## Oryza sativa Gamma-soluble NSF attachment protein (Os04g0618500)

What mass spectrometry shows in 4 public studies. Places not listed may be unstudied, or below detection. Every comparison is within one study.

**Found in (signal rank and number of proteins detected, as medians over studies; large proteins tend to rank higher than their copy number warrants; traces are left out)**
• seedling: rank 1700 of 4200 (1 study)
• seed: rank 2000 of 6000 (1 study)
• leaf: rank 3500 of 7500 (3 studies, 1600 to 4500)

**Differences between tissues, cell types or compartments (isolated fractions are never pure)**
• seed vs leaf, in Oryza sativa: 3× higher (n=3)